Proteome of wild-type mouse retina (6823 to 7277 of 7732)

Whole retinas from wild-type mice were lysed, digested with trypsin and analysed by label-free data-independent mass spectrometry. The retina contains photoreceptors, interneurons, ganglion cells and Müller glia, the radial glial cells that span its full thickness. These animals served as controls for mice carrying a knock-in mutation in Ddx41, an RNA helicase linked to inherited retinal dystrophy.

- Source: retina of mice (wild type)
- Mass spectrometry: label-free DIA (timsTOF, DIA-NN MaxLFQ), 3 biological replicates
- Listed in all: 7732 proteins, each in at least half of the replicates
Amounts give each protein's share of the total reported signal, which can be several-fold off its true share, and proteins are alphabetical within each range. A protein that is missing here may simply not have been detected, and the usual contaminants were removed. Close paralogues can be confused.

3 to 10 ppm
Aasdhppt; Abca2; Abcd4; Abhd13; Abl1; Actr6; Acvr1; Adat3; Adck5; Adcy9; Adnp2; Aebp1; Afm; Ago4; Aif1; Aifm2; Akap7; Ankrd10; Ankrd13c; Ankrd49; Anks1b; Anks3; Anxa8; Apaf1; Arg1; Arhgap18; Arhgap39; Arhgef40.
Arid3a; Arid3b; Arl14ep; Armc9; Armcx1; Arrdc1; Asb6; Ascc1; Atg13; Atg4c; Atp6v0a2; Bap1; Bckdk; Bcor; Bend6; Bex2; Bfar; Brk1; Brms1; Brms1l; Btbd9; Ca4; Cacnb1; Cacul1; Camta1; Ccdc141; Ccdc86; Ccdc88b.
Ccnh; Cdc27; Cdh10; Cdk17; Cebpz; Cers1; Cfap410; Clec2d; Clgn; Cmtm6; Cngb3; Cntn2; Cntnap4; Copz2; Coq4; Cpne7; Cpne9; Cptp; Cracd; Cry2; Cstpp1; Dact3; Dapk1; Dcbld2; Dchs1; Ddx31; Def8; Dennd5a.
Dgkq; Dhrs3; Dhrsx; Dhx40; Dipk2a; Disp2; Dnajb5; Dock11; Dph1; Dpt; Dpy19l3; Drosha; Dtx3l; Dyrk1b; Ears2; Eeig1; Eif2ak4; Ell; Enpp2; Epb41l4a; Epc1; Epc2; Epg5; Eral1; Exoc6; F13a1; Fabp4; Fam118b.
Fastkd2; Fat4; Fbf1; Fbxl3; Fbxl4; Fbxo10; Fbxo33; Fgf12; Fggy; Fhip1a; Fhip1b; Flrt1; Flt1; Fmn1; Focad; Frmd4b; Fzd7; Garem1; Gemin2; Glce; Gorab; Gpat4; Gpd1; Gpr153; Gramd1a; Grb10; Grin2a; Grin2b.
Grk6; Grm3; Grm5; Grpel2; Gstm4; Gtdc1; Gtf2h4; Guf1; Hace1; Haus8; Hcn2; Hdac9; Hmg20b; Hykk; Ids; Ift70b; Ift88; Igsf9; Il18; Ilrun; Ino80; Inpp5j; Ints5; Ireb2; Irs1; Itga9; Itgb2; Itprid2.
Jrkl; Kat5; Katnip; Kazn; Kbtbd3; Kdm3a; Kdm4b; Kdm5a; Kif21b; Kirrel3; Klhl3; Krit1; Large1; Ldb2; Ldlr; Lhx2; Limk1; Lin9; Llph; Lmbr1; Lmo1/Lmo3; Lrat; Lrch3; Lrfn3; Lrp2; Lrrc8c; Lrrtm1; Lrrtm2.
Lynx1; Lzts3; Mamld1; Man1a2; Maob; Map2k5; Map3k5; Mapkap1; Mbip; Mcl1; Mcm2; Mcm3; Mcm7; Mcur1; Med26; Met; Mettl5; Mib2; Mier3; Miga1; Mkrn1; Mkrn3; Mme; Mmgt1; Mon1a; Mpnd; Mrfap1; Mrpl10.
Mrpl55; Mrps14; Msantd3; Msl3; Mta3; Mtcl2; Mtg1; Mtm1; Mtmr11; Mtmr14; Mtpap; Mtr; Mup18/Mup6/Mup11/…; Myl4; Mypop; Nadk; Napepld; Narf; Nat8l; Nbn; Neil2; Nek1; Nfx1; Nhsl3; Nmd3; Nmi; Noc2l; Npat.
Nprl3; Nr2c1; Nr2f2; Nrip1; Nsun6; Nt5m; Nudt12; Nxt1; Ogg1; Olfm2; Orai1; Orc5; Osbpl10; Pak5; Papss2; Pard3; Pcgf5; Pcnt; Pdcd2; Pde10a; Phf20; Phldb1; Pias2; Pik3r2; Pkd2; Plekhm2; Poc1a; Poglut2.
Pold4; Polr3d; Pomgnt1; Pomt2; Popdc1; Ppdpf; Ppp1r13l; Ppp4r1; Prcp; Prex1; Prkab2; Prmt9; Proser2; Ptcd1; Ptgis; Pwwp2b; Uncharacterized protein C3orf38 homolog (Q3TTL0); Uncharacterized protein C1orf50 homolog (Q5EBG8); UPF0524 protein C3orf70 homolog (Q6GQU0); UPF0489 protein C5orf22 homolog (Q8BGC1); Uncharacterized protein CXorf38 homolog (Q8C5K5); R3hdm2; Rab11fip4; Raf1; Ranbp10; Rasgrf1; Rb1; Rbm11.
Rc3h1; Rce1; Rchy1; Rgma; Rgs7bp; Rhbdf1; Rhpn1; Rigi; Riok3; Rmdn2; Rnaseh1; Rnf130; Rnf31; Rnf34; Rpap1; Rrp7a; Rundc3b; Samd1; Sbf2; Scap; Sclt1; Sco1; Selenom; Sema6a; Senp6; Serac1; Serpina3m; Serpinb5.
Sh2d5; Sh3bp4; Shisa6; Slc13a3; Slc1a5; Slc25a42; Slc30a6; Slc31a1; Slc4a2; Slitrk1; Slx4; Smad1/Smad5; Smarcd3; Smg5; Snrnp48; Snx14; Snx29; Sox9; Sp6; Spata2; Spata7; Speg; Spindoc; Spred3; Srl; Srrm4; Ssh1; St3gal1.
Stambpl1; Steap2; Stk11; Stk11ip; Svip; Syne3; Syt11; Syt12; Syt9; Taf2; Taf9b; Tanc2; Tango6; Tapbp; Tbc1d1; Tbc1d22a; Tbc1d4; Tcaf1; Tcaf2; TCAIM; Tdp1; Tex10; Thra; Thrsp; Tifa; Tinf2; Tmeff1; Tmem101.
Tmem108; Tmem131; Tmem145; Tmem17; Tmem176b; Tmem177; Tmem59; Tmem63c; Tmem68; Tmprss5; Top3b; Traf6; Trappc14; Trim46; Ttc28; Ttc39b; Tti1; Tubgcp4; Twsg1; Tyw3; Ubn1; Unc5a; Unkl; Uqcc5; Urgcp; Usp21; Usp38; Usp6nl.
Utp15; Utp6; Uxt; Vash1; Vcan; Vhl; Vps13b; Vstm2l; Vwf; Wdr3; Wdr73; Wdr74; Wdr81; Xkr4; Xpo4; Zc4h2; Zdhhc12; Zfyve16; Znf146; Znf263; Znf276; Znf316; Znf329; Znf467; Znf511; Znf513; Znf521; Znf592.
Znf608; Znf622; Znf668; Znf8; Znrf2; Zrsr2-ps1; Zzef1.